Title: Oryza sativa Os07g0608700 Small nuclear ribonucleoprotein G

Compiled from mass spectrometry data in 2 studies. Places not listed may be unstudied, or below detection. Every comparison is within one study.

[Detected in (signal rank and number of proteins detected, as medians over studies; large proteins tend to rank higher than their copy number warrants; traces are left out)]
• shoot [rank 2300 of 4300 (1 study)]
• shoot (Oryza sativa with Rhizoctonia solani) [rank 2300 of 4300 (1 study)]

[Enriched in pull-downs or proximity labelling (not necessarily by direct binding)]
• pull-downs from native extracts of 2-week-old rice seedlings; pull-down from GPX1-overexpressing line vs wild type: 6.3x (n=3)